## Psf1, DNA replication complex GINS protein PSF1, Drosophila melanogaster

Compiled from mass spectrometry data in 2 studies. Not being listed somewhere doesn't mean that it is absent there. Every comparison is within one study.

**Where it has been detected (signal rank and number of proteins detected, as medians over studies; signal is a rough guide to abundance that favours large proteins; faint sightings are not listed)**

S2R+ cells; rank 2800 of 4200 (1 study)

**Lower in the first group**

Fl(2)d knockdown vs lacZ control knockdown [Drosophila S2R+ cells]: 1.8× (n=4)

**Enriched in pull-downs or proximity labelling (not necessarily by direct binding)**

detour:GFP pull-down vs GFP alone [anti-GFP pull-downs from Drosophila S2 cells vs anti-GFP pull-downs from Drosophila S2 cells expressing GFP]: quantified only in detour:GFP (n=3)